**TIP1-2 (Probable aquaporin TIP1-2) in Oryza sativa**

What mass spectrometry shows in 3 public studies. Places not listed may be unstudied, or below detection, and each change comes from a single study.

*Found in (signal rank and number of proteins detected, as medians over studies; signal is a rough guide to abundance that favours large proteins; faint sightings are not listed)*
- leaf (Oryza sativa with Magnaporthe oryzae) — #240 of 2300 (1 study)
- leaf — #590 of 7500 (3 studies, 320 to 2300)

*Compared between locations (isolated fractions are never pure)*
- seed vs leaf [Oryza sativa]: 25× lower (n=3)